Metaxin-1 (MTX1) in Sus scrofa

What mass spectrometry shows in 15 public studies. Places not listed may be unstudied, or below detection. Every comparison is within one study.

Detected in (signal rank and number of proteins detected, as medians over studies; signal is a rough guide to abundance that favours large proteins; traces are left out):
cecum; rank 880 of 3500 (1 study)
heart left ventricle; rank 880 of 3500 (1 study)
granulosa cells; rank 960 of 3100 (1 study)
right ventricle; rank 1300 of 5000 (1 study)
proximal colon; rank 1100 of 3500 (1 study)
left ventricle; rank 1400 of 5000 (1 study)
distal colon; rank 1100 of 3200 (1 study)
right atrium; rank 1400 of 5200 (1 study)
pancreatic ductal organoids; rank 1900 of 8300 (1 study)
left atrium; rank 1500 of 5200 (1 study)
duodenum; rank 1300 of 3500 (1 study)
jejunum; rank 1300 of 3500 (1 study)
sperm; rank 900 of 1700 (1 study)
cerebral cortex; rank 1500 of 4600 (1 study)
liver; rank 1900 of 5600 (1 study)
sperm; rank 1100 of 1800 (1 study)
pancreas; rank 2200 of 6500 (2 studies)
kidney; rank 1700 of 3300 (1 study)
caudate nucleus; rank 2400 of 5100 (1 study)
longissimus dorsi muscle; rank 2800 of 5100 (1 study)
anterior pituitary cells; rank 3400 of 6400 (1 study)
endometrium; rank 3200 of 5100 (1 study)

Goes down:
longissimus dorsi muscle of small-body Lijiang pigs; 6 months vs 0 months old, small-body Lijiang pigs: 1.5x (n=3)